## 9-HEPE

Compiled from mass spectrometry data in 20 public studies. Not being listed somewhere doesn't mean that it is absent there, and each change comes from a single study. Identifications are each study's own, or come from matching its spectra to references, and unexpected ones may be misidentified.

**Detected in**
- blood plasma (Homo sapiens) | 6 studies
- blood serum (Mus musculus) | 3 studies
- feces (Homo sapiens) | 2 studies
- corpus luteum (Bos taurus) | 1 study
- umbilical cord blood plasma (Homo sapiens) | 1 study
- liver (Homo sapiens) | 1 study
- left lung (Macaca mulatta) | 1 study
- right lung (Macaca mulatta) | 1 study
- trachea (Macaca mulatta) | 1 study
- adipose tissue (Mus musculus) | 1 study
- lung (Mus musculus) | 1 study
- liver (Mus musculus) | 1 study
- blood plasma (Mus musculus) | 1 study
- blood plasma (Ovis aries) | 1 study
- adipose tissue (Ovis aries) | 1 study
- colon (Rattus norvegicus) | 1 study
- blood plasma (Rattus norvegicus) | 1 study

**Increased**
- EPA-FFA vs control diet [blood plasma of male F344 Pirc rats]: 15x (n=7)
- low-dose TP-252 vs control diet [blood plasma of male F344 Pirc rats]: 25x (n=7)
- high-dose TP-252 vs control diet [blood plasma of male F344 Pirc rats]: 32x (n=7)
- high-dose TP-252 plus naproxen vs control diet [blood plasma of male F344 Pirc rats]: 26x (n=7)
- EPA-FFA vs control diet [tumor-adjacent normal colon of male F344 Pirc rats]: 6.1x (n=7)
- low-dose TP-252 vs control diet [tumor-adjacent normal colon of male F344 Pirc rats]: 10x (n=7)
- high-dose TP-252 vs control diet [tumor-adjacent normal colon of male F344 Pirc rats]: 41x (n=7)
- high-dose TP-252 plus naproxen vs control diet [tumor-adjacent normal colon of male F344 Pirc rats]: 25x (n=7)
- tx-j Atp7b mutant (Wilson disease model) vs C3H control [liver of 16-week-old C3H mice]: 1.7x (n=12)